Whole-cell proteome of human SUM159 triple-negative breast cancer cells (non-targeting control) (1 to 401 of 6424)

SUM159 is a human triple-negative breast cancer cell line, meaning it lacks estrogen and progesterone receptors and HER2 amplification, and it has mesenchymal-like features. These are control cells carrying a non-targeting construct, made as the comparison line for knockout of DAPK3 (death-associated protein kinase 3), a serine/threonine kinase studied here as a regulator of migration, invasion and epithelial-mesenchymal transition. The cells were grown in culture and their whole proteome was measured by label-free data-independent acquisition.

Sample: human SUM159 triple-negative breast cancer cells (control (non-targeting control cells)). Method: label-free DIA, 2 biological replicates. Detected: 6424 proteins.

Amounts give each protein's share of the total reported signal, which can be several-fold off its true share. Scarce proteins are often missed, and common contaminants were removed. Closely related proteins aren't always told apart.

symbol,name,share (%)
ACTG1,"Actin, cytoplasmic 2",5.6
GAPDH,Glyceraldehyde-3-phosphate dehydrogenase,3.5
VIM,Vimentin,3.4
LDHA,L-lactate dehydrogenase A chain,1.5
HNRNPA2B1,Heterogeneous nuclear ribonucleoproteins A2/B1,1.5
TUBA1C,Tubulin alpha-1C chain,1.2
EEF2,Elongation factor 2,0.89
YWHAZ,14-3-3 protein zeta/delta,0.88
ENO1,Alpha-enolase,0.87
HSP90AB1,Heat shock protein HSP 90-beta,0.87
ANXA2,Annexin A2,0.83
PKM,Pyruvate kinase PKM,0.76
HNRNPA1,Heterogeneous nuclear ribonucleoprotein A1,0.74
TUBB,Tubulin beta chain,0.72
CFL1,Cofilin-1,0.66
RPS3,Small ribosomal subunit protein uS3,0.54
HSP90B1,Endoplasmin,0.54
RPL30,Large ribosomal subunit protein eL30,0.53
HNRNPK,Heterogeneous nuclear ribonucleoprotein K,0.52
ALDOA,Fructose-bisphosphate aldolase A,0.52
PGK1,Phosphoglycerate kinase 1,0.5
H1-4,Histone H1.4,0.49
HSPA8,Heat shock cognate 71 kDa protein,0.47
CALR,Calreticulin,0.41
HSPA5,Endoplasmic reticulum chaperone BiP,0.4
HNRNPM,Heterogeneous nuclear ribonucleoprotein M,0.4
MYL6,Myosin light polypeptide 6,0.4
RPL18,Large ribosomal subunit protein eL18,0.4
TAGLN2,Transgelin-2,0.37
PPIB,Peptidyl-prolyl cis-trans isomerase B,0.35
RACK1,Small ribosomal subunit protein RACK1,0.34
RPL22,Large ribosomal subunit protein eL22,0.33
RPL7A,Large ribosomal subunit protein eL8,0.33
EEF1G,Elongation factor 1-gamma,0.32
PCBP2,Poly(rC)-binding protein 2,0.32
KRT18,"Keratin, type I cytoskeletal 18",0.32
PFN1,Profilin-1,0.31
RPLP0,Large ribosomal subunit protein uL10,0.31
RPS8,Small ribosomal subunit protein eS8,0.31
RPS25,Small ribosomal subunit protein eS25,0.3
CCT2,T-complex protein 1 subunit beta,0.29
RPL29,Large ribosomal subunit protein eL29,0.29
SRSF3,Serine/arginine-rich splicing factor 3,0.29
DDX17,Probable ATP-dependent RNA helicase DDX17,0.28
MIF,Macrophage migration inhibitory factor,0.28
TPI1,Triosephosphate isomerase,0.27
SRSF7,Serine/arginine-rich splicing factor 7,0.27
ILF3,Interleukin enhancer-binding factor 3,0.27
EIF4A1,Eukaryotic initiation factor 4A-I,0.26
RPSA,Small ribosomal subunit protein uS2,0.26
SFPQ,"Splicing factor, proline- and glutamine-rich",0.26
CCT3,T-complex protein 1 subunit gamma,0.26
LMNA,Prelamin-A/C,0.26
XRCC5,X-ray repair cross-complementing protein 5,0.26
NCL,Nucleolin,0.25
HSP90AA1,Heat shock protein HSP 90-alpha,0.25
H4C1,Histone H4,0.25
MYL12B/MYL12A,Myosin regulatory light chain 12B,0.25
RPL12,Large ribosomal subunit protein uL11,0.24
LDHB,L-lactate dehydrogenase B chain,0.24
KRT7,"Keratin, type II cytoskeletal 7",0.23
RPS16,Small ribosomal subunit protein uS9,0.23
GSTP1,Glutathione S-transferase P,0.23
RPL6,Large ribosomal subunit protein eL6,0.23
HNRNPU,Heterogeneous nuclear ribonucleoprotein U,0.23
TALDO1,Transaldolase,0.23
MYH9,Myosin-9,0.23
PPIA,Peptidyl-prolyl cis-trans isomerase A,0.22
S100A11,Protein S100-A11,0.21
PCBP1,Poly(rC)-binding protein 1,0.21
FLNA,Filamin-A,0.21
NME1,Nucleoside diphosphate kinase A,0.21
RPL24,Large ribosomal subunit protein eL24,0.21
RPS15A,Small ribosomal subunit protein uS8,0.2
FSCN1,Fascin,0.2
MDH1,"Malate dehydrogenase, cytoplasmic",0.2
P4HB,Protein disulfide-isomerase,0.2
SNRPD3,Small nuclear ribonucleoprotein Sm D3,0.19
PRDX1,Peroxiredoxin-1,0.19
H2AC20/H2AC18,Histone H2A type 2-C,0.18
RPS12,Small ribosomal subunit protein eS12,0.18
HNRNPR,Heterogeneous nuclear ribonucleoprotein R,0.18
HSPD1,"60 kDa heat shock protein, mitochondrial",0.18
SRSF1,Serine/arginine-rich splicing factor 1,0.18
RPL14,Large ribosomal subunit protein eL14,0.18
RBMX,"RNA-binding motif protein, X chromosome",0.18
CLIC1,Chloride intracellular channel protein 1,0.17
RPL23A,Large ribosomal subunit protein uL23,0.17
RPLP2,Large ribosomal subunit protein P2,0.17
RPL9,Large ribosomal subunit protein uL6,0.17
EEF1D,Elongation factor 1-delta,0.17
TCP1,T-complex protein 1 subunit alpha,0.17
KHSRP,Far upstream element-binding protein 2,0.16
SYNCRIP,Heterogeneous nuclear ribonucleoprotein Q,0.16
RPS23,Small ribosomal subunit protein uS12,0.16
PHB2,Prohibitin-2,0.16
DHX9,ATP-dependent RNA helicase A,0.16
EIF2S1,Eukaryotic translation initiation factor 2 subunit 1,0.16
RPL13A,Large ribosomal subunit protein uL13,0.16
PHB1,Prohibitin 1,0.16
RPS14,Small ribosomal subunit protein uS11,0.16
CLTC,Clathrin heavy chain 1,0.15
VCP,Transitional endoplasmic reticulum ATPase,0.15
RAN,GTP-binding nuclear protein Ran,0.15
CCT4,T-complex protein 1 subunit delta,0.15
SNU13,NHP2-like protein 1,0.15
KRT8,"Keratin, type II cytoskeletal 8",0.15
MSN,Moesin,0.15
MDH2,"Malate dehydrogenase, mitochondrial",0.14
AHNAK,Neuroblast differentiation-associated protein AHNAK,0.14
FKBP1A,Peptidyl-prolyl cis-trans isomerase FKBP1A,0.14
UBA1,Ubiquitin-like modifier-activating enzyme 1,0.14
GNB1,Guanine nucleotide-binding protein G(I)/G(S)/G(T) subunit beta-1,0.14
MAT2A,S-adenosylmethionine synthase isoform type-2,0.14
HSPA1L,Heat shock 70 kDa protein 1-like,0.14
HSPB1,Heat shock protein beta-1,0.14
PLEC,Plectin,0.14
HSPA9,"Stress-70 protein, mitochondrial",0.14
XRCC6,X-ray repair cross-complementing protein 6,0.13
ACTN4,Alpha-actinin-4,0.13
SRSF9,Serine/arginine-rich splicing factor 9,0.13
NPM1,Nucleophosmin,0.13
TXN,Thioredoxin,0.13
SET,Protein SET,0.13
LRRC59,Leucine-rich repeat-containing protein 59,0.13
FUS,RNA-binding protein FUS,0.13
RPL5,Large ribosomal subunit protein uL18,0.13
RPS6,Small ribosomal subunit protein eS6,0.12
HDAC2,Histone deacetylase 2,0.12
RPS28,Small ribosomal subunit protein eS28,0.12
CCT6A,T-complex protein 1 subunit zeta,0.12
RPL13,Large ribosomal subunit protein eL13,0.12
GART,Trifunctional purine biosynthetic protein adenosine-3,0.12
SERPINH1,Serpin H1,0.12
GPI,Glucose-6-phosphate isomerase,0.12
HNRNPH1,Heterogeneous nuclear ribonucleoprotein H,0.12
PARP1,Poly [ADP-ribose] polymerase 1,0.12
PABPC1,Polyadenylate-binding protein 1,0.12
CCT5,T-complex protein 1 subunit epsilon,0.12
RPL32,Large ribosomal subunit protein eL32,0.12
RPS19,Small ribosomal subunit protein eS19,0.11
GMPS,GMP synthase [glutamine-hydrolyzing],0.11
TXNDC5,Thioredoxin domain-containing protein 5,0.11
DPYSL2,Dihydropyrimidinase-related protein 2,0.11
SNRPE,Small nuclear ribonucleoprotein E,0.11
CTSD,Cathepsin D,0.11
PRDX6,Peroxiredoxin-6,0.11
RPS2,Small ribosomal subunit protein uS5,0.11
EEF1A1/EEF1A1P5,Elongation factor 1-alpha 1,0.11
ANXA1,Annexin A1,0.11
PPA1,Inorganic pyrophosphatase,0.11
PA2G4,Proliferation-associated protein 2G4,0.11
RPL26,Large ribosomal subunit protein uL24,0.11
ATP5F1A,"ATP synthase F(1) complex subunit alpha, mitochondrial",0.11
EIF5A,Eukaryotic translation initiation factor 5A-1,0.11
CCT8,T-complex protein 1 subunit theta,0.1
RUVBL1,RuvB-like 1,0.1
SSRP1,FACT complex subunit SSRP1,0.1
RPS10,Small ribosomal subunit protein eS10,0.1
RPS18,Small ribosomal subunit protein uS13,0.1
CAP1,Adenylyl cyclase-associated protein 1,0.1
ST13,Hsc70-interacting protein,0.1
HSPA1A/HSPA1B,Heat shock 70 kDa protein 1A,0.1
RPL18A,Large ribosomal subunit protein eL20,0.1
PFN2,Profilin-2,0.1
HNRNPH3,Heterogeneous nuclear ribonucleoprotein H3,0.1
ILF2,Interleukin enhancer-binding factor 2,0.099
RPL11,Large ribosomal subunit protein uL5,0.099
CCT7,T-complex protein 1 subunit eta,0.099
RNH1,Ribonuclease inhibitor,0.098
EWSR1,RNA-binding protein EWS,0.098
RPL28,Large ribosomal subunit protein eL28,0.097
CAPRIN1,Caprin-1,0.096
G3BP1,Ras GTPase-activating protein-binding protein 1,0.096
PDIA3,Protein disulfide-isomerase A3,0.096
PDIA4,Protein disulfide-isomerase A4,0.095
APRT,Adenine phosphoribosyltransferase,0.093
RPL4,Large ribosomal subunit protein uL4,0.093
MCM5,DNA replication licensing factor MCM5,0.093
PCNA,Proliferating cell nuclear antigen,0.092
SUPT16H,FACT complex subunit SPT16,0.092
FBL,rRNA 2'-O-methyltransferase fibrillarin,0.092
UBE2M,NEDD8-conjugating enzyme Ubc12,0.091
STMN1,Stathmin,0.089
DSTN,Destrin,0.089
PSMD14,26S proteasome non-ATPase regulatory subunit 14,0.089
PHGDH,D-3-phosphoglycerate dehydrogenase,0.088
FASN,Fatty acid synthase,0.088
GDI2,Rab GDP dissociation inhibitor beta,0.088
EIF3H,Eukaryotic translation initiation factor 3 subunit H,0.088
EIF5,Eukaryotic translation initiation factor 5,0.088
TMPO,"Lamina-associated polypeptide 2, isoform alpha",0.087
PRKDC,DNA-dependent protein kinase catalytic subunit,0.086
MCM4,DNA replication licensing factor MCM4,0.086
SARNP,SAP domain-containing ribonucleoprotein,0.086
SAFB,Scaffold attachment factor B1,0.085
CAPZB,F-actin-capping protein subunit beta,0.085
HNRNPL,Heterogeneous nuclear ribonucleoprotein L,0.085
SNRPD2,Small nuclear ribonucleoprotein Sm D2,0.085
ARPC4,Actin-related protein 2/3 complex subunit 4,0.085
HNRNPA3,Heterogeneous nuclear ribonucleoprotein A3,0.084
DDX5,Probable ATP-dependent RNA helicase DDX5,0.084
NOP58,Nucleolar protein 58,0.084
ACTR3,Actin-related protein 3,0.083
MATR3,Matrin-3,0.083
CSRP1,Cysteine and glycine-rich protein 1,0.083
EIF3CL/EIF3C,Eukaryotic translation initiation factor 3 subunit C-like protein,0.083
MT1E,Metallothionein-1E,0.083
GSTO1,Glutathione S-transferase omega-1,0.083
PLIN3,Perilipin-3,0.083
PRKCSH,Glucosidase 2 subunit beta,0.082
FUBP1,Far upstream element-binding protein 1,0.081
PSMA4,Proteasome subunit alpha type-4,0.081
STRBP,Spermatid perinuclear RNA-binding protein,0.08
RPS9,Small ribosomal subunit protein uS4,0.08
PARK7,Parkinson disease protein 7,0.08
HSPH1,Heat shock protein 105 kDa,0.08
NAA15,"N-alpha-acetyltransferase 15, NatA auxiliary subunit",0.079
CACYBP,Calcyclin-binding protein,0.079
RAB1B,Ras-related protein Rab-1B,0.079
EIF4A3,Eukaryotic initiation factor 4A-III,0.078
RUVBL2,RuvB-like 2,0.078
ELAVL1,ELAV-like protein 1,0.078
PAICS,Bifunctional phosphoribosylaminoimidazole carboxylase/phosphoribosylaminoimidazole succinocarboxamide synthetase,0.078
PSMD1,26S proteasome non-ATPase regulatory subunit 1,0.078
ACOT7,Cytosolic acyl coenzyme A thioester hydrolase,0.077
PSMA5,Proteasome subunit alpha type-5,0.076
PSAP,Prosaposin,0.076
DDX21,Nucleolar RNA helicase 2,0.076
RANBP1,Ran-specific GTPase-activating protein,0.075
PDCD5,Programmed cell death protein 5,0.075
DDX39B,Spliceosome RNA helicase DDX39B,0.075
HSPA4,Heat shock 70 kDa protein 4,0.075
ANXA5,Annexin A5,0.075
RPL17,Large ribosomal subunit protein uL22,0.074
MCM2,DNA replication licensing factor MCM2,0.074
LASP1,LIM and SH3 domain protein 1,0.074
PSMD2,26S proteasome non-ATPase regulatory subunit 2,0.074
STIP1,Stress-induced-phosphoprotein 1,0.073
KPNB1,Importin subunit beta-1,0.073
DEK,Protein DEK,0.072
NARS1,"Asparagine--tRNA ligase, cytoplasmic",0.071
RPS13,Small ribosomal subunit protein uS15,0.071
ATIC,Bifunctional purine biosynthesis protein ATIC,0.071
MYDGF,Myeloid-derived growth factor,0.07
GLRX3,Glutaredoxin-3,0.07
EZR,Ezrin,0.07
CANX,Calnexin,0.069
PSAT1,Phosphoserine aminotransferase,0.069
MYL9,Myosin regulatory light polypeptide 9,0.069
PDIA6,Protein disulfide-isomerase A6,0.068
TFRC,Transferrin receptor protein 1,0.068
GANAB,Neutral alpha-glucosidase AB,0.068
HNRNPC,Heterogeneous nuclear ribonucleoproteins C1/C2,0.068
RCC2,Protein RCC2,0.068
DDX3X,ATP-dependent RNA helicase DDX3X,0.067
ARPC5,Actin-related protein 2/3 complex subunit 5,0.067
CAND1,Cullin-associated NEDD8-dissociated protein 1,0.067
MTHFD1,"C-1-tetrahydrofolate synthase, cytoplasmic",0.067
AHCY,Adenosylhomocysteinase,0.067
RBM14,RNA-binding protein 14,0.066
YWHAQ,14-3-3 protein theta,0.066
FKBP4,Peptidyl-prolyl cis-trans isomerase FKBP4,0.066
ATP5F1B,"ATP synthase F(1) complex subunit beta, mitochondrial",0.065
SND1,Staphylococcal nuclease domain-containing protein 1,0.065
GNA13,Guanine nucleotide-binding protein subunit alpha-13,0.065
MCM3,DNA replication licensing factor MCM3,0.065
SF3B2,Splicing factor 3B subunit 2,0.065
CAPZA2,F-actin-capping protein subunit alpha-2,0.065
ABCE1,ATP-binding cassette sub-family E member 1,0.063
KHDRBS1,"KH domain-containing, RNA-binding, signal transduction-associated protein 1",0.063
BZW2,eIF5-mimic protein 1,0.063
OLA1,Obg-like ATPase 1,0.063
NSUN2,RNA cytosine C(5)-methyltransferase NSUN2,0.063
PRPS1,Ribose-phosphate pyrophosphokinase 1,0.062
PSMD7,26S proteasome non-ATPase regulatory subunit 7,0.062
VPS26A,Vacuolar protein sorting-associated protein 26A,0.062
DUT,"Deoxyuridine 5'-triphosphate nucleotidohydrolase, mitochondrial",0.062
SUB1,Activated RNA polymerase II transcriptional coactivator p15,0.061
PYGB,"Glycogen phosphorylase, brain form",0.061
MCM7,DNA replication licensing factor MCM7,0.061
PGD,"6-phosphogluconate dehydrogenase, decarboxylating",0.06
ASNS,Asparagine synthetase [glutamine-hydrolyzing],0.06
SF3B1,Splicing factor 3B subunit 1,0.06
NAP1L1,Nucleosome assembly protein 1-like 1,0.059
EIF3B,Eukaryotic translation initiation factor 3 subunit B,0.059
MCM6,DNA replication licensing factor MCM6,0.059
RPL3,Large ribosomal subunit protein uL3,0.058
EIF3E,Eukaryotic translation initiation factor 3 subunit E,0.058
CAVIN1,Caveolae-associated protein 1,0.058
LMNB1,Lamin-B1,0.058
RTCB,RNA-splicing ligase RtcB homolog,0.058
TPM2,Tropomyosin beta chain,0.058
DHX15,ATP-dependent RNA helicase DHX15,0.058
SPTBN1,"Spectrin beta chain, non-erythrocytic 1",0.057
RTN4,Reticulon-4,0.057
FABP5,Fatty acid-binding protein 5,0.057
EBNA1BP2,Probable rRNA-processing protein EBP2,0.057
PFKP,"ATP-dependent 6-phosphofructokinase, platelet type",0.056
UBE2V2,Ubiquitin-conjugating enzyme E2 variant 2,0.056
RPL10,Large ribosomal subunit protein uL16,0.056
CAPNS1,Calpain small subunit 1,0.055
IL18,Interleukin-18,0.055
SFN,14-3-3 protein sigma,0.055
HK1,Hexokinase-1,0.055
CFL2,Cofilin-2,0.055
TCOF1,Treacle protein,0.055
CBX3,Chromobox protein homolog 3,0.055
RBBP7,Histone-binding protein RBBP7,0.055
PSMC5,26S proteasome regulatory subunit 8,0.054
EIF3L,Eukaryotic translation initiation factor 3 subunit L,0.054
FLNB,Filamin-B,0.054
SRRM2,Serine/arginine repetitive matrix protein 2,0.054
STRAP,Serine-threonine kinase receptor-associated protein,0.054
SCP2,Sterol carrier protein 2,0.054
SNRPA1,U2 small nuclear ribonucleoprotein A',0.054
EIF3F,Eukaryotic translation initiation factor 3 subunit F,0.053
PSMA3,Proteasome subunit alpha type-3,0.053
ARPC1B,Actin-related protein 2/3 complex subunit 1B,0.053
TKT,Transketolase,0.053
COLGALT1,Procollagen galactosyltransferase 1,0.052
PPP1CA,Serine/threonine-protein phosphatase PP1-alpha catalytic subunit,0.052
LMNB2,Lamin-B2,0.052
FKBP5,Peptidyl-prolyl cis-trans isomerase FKBP5,0.052
DDX1,ATP-dependent RNA helicase DDX1,0.052
PALM2AKAP2,PALM2-AKAP2 fusion protein,0.052
TPM4,Tropomyosin alpha-4 chain,0.052
RARS1,"Arginine--tRNA ligase, cytoplasmic",0.052
NEDD8,Ubiquitin-like protein NEDD8,0.051
TARDBP,TAR DNA-binding protein 43,0.05
VAT1,Synaptic vesicle membrane protein VAT-1 homolog,0.05
RPS4X,"Small ribosomal subunit protein eS4, X isoform",0.05
ACLY,ATP-citrate synthase,0.05
RPL27A,Large ribosomal subunit protein uL15,0.05
PABPN1,Polyadenylate-binding protein 2,0.05
PSMD11,26S proteasome non-ATPase regulatory subunit 11,0.05
CAD,Multifunctional protein CAD,0.049
IPO7,Importin-7,0.049
CS,"Citrate synthase, mitochondrial",0.049
DCTPP1,dCTP pyrophosphatase 1,0.049
LIMA1,LIM domain and actin-binding protein 1,0.049
PFDN1,Prefoldin subunit 1,0.049
HNRNPDL,Heterogeneous nuclear ribonucleoprotein D-like,0.049
TPR,Nucleoprotein TPR,0.049
RCC1,Regulator of chromosome condensation,0.048
VDAC1,Non-selective voltage-gated ion channel VDAC1,0.048
IARS1,"Isoleucine--tRNA ligase, cytoplasmic",0.048
SRM,Spermidine synthase,0.048
SF3B3,Splicing factor 3B subunit 3,0.048
NUP98,Nuclear pore complex protein Nup98-Nup96,0.048
TOR3A,Torsin-3A,0.048
BUB3,Mitotic checkpoint protein BUB3,0.047
PSME3,Proteasome activator complex subunit 3,0.047
HNRNPAB,Heterogeneous nuclear ribonucleoprotein A/B,0.047
EIF3A,Eukaryotic translation initiation factor 3 subunit A,0.047
ZYX,Zyxin,0.047
RPS3A,Small ribosomal subunit protein eS1,0.047
MBNL1,Muscleblind-like protein 1,0.046
ATP5PO,"ATP synthase peripheral stalk subunit OSCP, mitochondrial",0.046
RALY,RNA-binding protein Raly,0.046
UPF1,Regulator of nonsense transcripts 1,0.046
NUDC,Nuclear migration protein nudC,0.046
AARS1,"Alanine--tRNA ligase, cytoplasmic",0.046
C11orf98,Uncharacterized protein C11orf98,0.046
NAT10,RNA cytidine acetyltransferase,0.046
ADI1,Acireductone dioxygenase,0.046
NOC2L,Nucleolar complex protein 2 homolog,0.045
SEC23B,Protein transport protein Sec23B,0.045
HSPE1,"10 kDa heat shock protein, mitochondrial",0.045
DKC1,H/ACA ribonucleoprotein complex subunit DKC1,0.045
RPL7,Large ribosomal subunit protein uL30,0.045
SSR4,Translocon-associated protein subunit delta,0.045
TMED10,Transmembrane emp24 domain-containing protein 10,0.045
MAPRE1,Microtubule-associated protein RP/EB family member 1,0.045
ERP29,Endoplasmic reticulum resident protein 29,0.045
TMSB4X,Thymosin beta-4,0.045
AK2,"Adenylate kinase 2, mitochondrial",0.045
TARS1,"Threonine--tRNA ligase 1, cytoplasmic",0.045
EMG1,Ribosomal RNA small subunit methyltransferase NEP1,0.045
SNRNP40,U5 small nuclear ribonucleoprotein 40 kDa protein,0.045
SHMT2,"Serine hydroxymethyltransferase, mitochondrial",0.044
TIAL1,Nucleolysin TIAR,0.044
FKBP10,Peptidyl-prolyl cis-trans isomerase FKBP10,0.044
PSMC6,26S proteasome regulatory subunit 10B,0.044
ETFB,Electron transfer flavoprotein subunit beta,0.044
UGDH,UDP-glucose 6-dehydrogenase,0.044
RPS27A,Ubiquitin-ribosomal protein eS31 fusion protein,0.044
SEPTIN9,Septin-9,0.043
EIF4E,Eukaryotic translation initiation factor 4E,0.043
HNRNPUL1,Heterogeneous nuclear ribonucleoprotein U-like protein 1,0.043
EFTUD2,116 kDa U5 small nuclear ribonucleoprotein component,0.043
PLOD3,Multifunctional procollagen lysine hydroxylase and glycosyltransferase LH3,0.043
PSPC1,Paraspeckle component 1,0.043
HSP90AB2P,Putative heat shock protein HSP 90-beta 2,0.043
EIF4B,Eukaryotic translation initiation factor 4B,0.043
OTUB1,Ubiquitin thioesterase OTUB1,0.043
PABPC4,Polyadenylate-binding protein 4,0.042
DDX18,ATP-dependent RNA helicase DDX18,0.042
ARPC5L,Actin-related protein 2/3 complex subunit 5-like protein,0.042
PDAP1,28 kDa heat- and acid-stable phosphoprotein,0.042
PGLS,6-phosphogluconolactonase,0.042

Vimentin sits among the most abundant proteins alongside cytoplasmic actin and GAPDH, in keeping with the mesenchymal-like character of this line, while the epithelial keratin KRT18 is also detected at a lower level. Glycolytic enzymes (LDHA, ENO1, PKM, ALDOA, PGK1, TPI1) and ribosomal and hnRNP proteins make up much of the rest of the top of the list, as expected for a proliferating cancer cell line.